**nit-1 (CN hydrolase domain-containing protein), Caenorhabditis elegans**

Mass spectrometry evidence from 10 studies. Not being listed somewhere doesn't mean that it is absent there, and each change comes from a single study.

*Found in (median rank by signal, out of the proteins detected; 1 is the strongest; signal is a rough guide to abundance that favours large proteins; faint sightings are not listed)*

whole worm  rank 750 of 1400 (1 study)
young adult  rank 2200 of 4900 (1 study)
whole organism  rank 2300 of 4400 (2 studies, 1800 to 2700)
whole body  rank 2700 of 5100 (3 studies, 2700 to 3200)
whole animal  rank 3300 of 5000 (3 studies, 2100 to 4100)

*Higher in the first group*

day 5 vs day 1 of adulthood, wild type, in whole adult C. elegans worms: 2.1-fold (n=4)
day 15 vs day 1 of adulthood, wild type, in whole adult C. elegans worms: 2.3-fold (n=4)
vhl-1(ok161) mutant vs wild type, in young adult Caenorhabditis elegans worms: 3-fold (n=3)

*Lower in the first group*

ncl-1 RNAi vs control RNAi at adult day 6, in whole adult Caenorhabditis elegans worms fed E. coli HT115: 1.5-fold (n=5)